**Cytosol compared with whole-cell lysate in human HEK293 cells**

HEK293 human embryonic kidney-derived cells were fractionated, and the soluble cytosolic fraction is compared here with the unfractionated whole-cell lysate. Proteins lower in cytosol are those that reside in organelles removed during fractionation.

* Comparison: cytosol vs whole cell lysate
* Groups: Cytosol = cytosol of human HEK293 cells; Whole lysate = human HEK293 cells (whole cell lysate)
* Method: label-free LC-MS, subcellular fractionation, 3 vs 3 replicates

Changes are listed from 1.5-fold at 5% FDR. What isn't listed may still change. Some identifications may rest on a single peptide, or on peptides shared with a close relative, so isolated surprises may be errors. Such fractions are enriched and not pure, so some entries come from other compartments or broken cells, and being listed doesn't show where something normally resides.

Of 881 proteins tested, none was higher and 12 lower in “Cytosol” than in “Whole lysate”.

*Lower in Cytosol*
Regulator of microtubule dynamics protein 3 (RMDN3): 48x, 3/3 agree; Stomatin-like protein 2, mitochondrial (STOML2): 43x, 3/3 agree; cDNA FLJ59739, highly similar to Protein transport protein Sec61 subunit alpha isoform 1 (SEC61A1): 31x, 3/3 agree; ATP synthase F(1) complex subunit delta, mitochondrial (ATP5F1D): 25x, 3/3 agree; Single-stranded DNA-binding protein, mitochondrial (SSBP1): 25x, 3/3 agree; ATP synthase F(1) complex subunit beta, mitochondrial (ATP5F1B): 24x, 3/3 agree; Phosphatidylinositol 4-kinase alpha (J3KN10): 18x, 3/3 agree; ATP synthase F(1) complex subunit alpha, mitochondrial (ATP5F1A): 14x, 3/3 agree; MICOS complex subunit MIC60 (IMMT): 14x, 3/3 agree; Sideroflexin-1 (SFXN1): 8.8x, 3/3 agree; Cytoskeleton-associated protein 4 (CKAP4): 8.3x, 3/3 agree; Malate dehydrogenase, mitochondrial (MDH2): 4.3x, 3/3 agree.

Mitochondrial proteins dominate those lower in cytosol, including ATP synthase subunits, stomatin-like protein 2, mitochondrial single-stranded DNA-binding protein, MIC60, sideroflexin-1 and malate dehydrogenase 2. ER proteins such as SEC61A1 and CKAP4 also appear.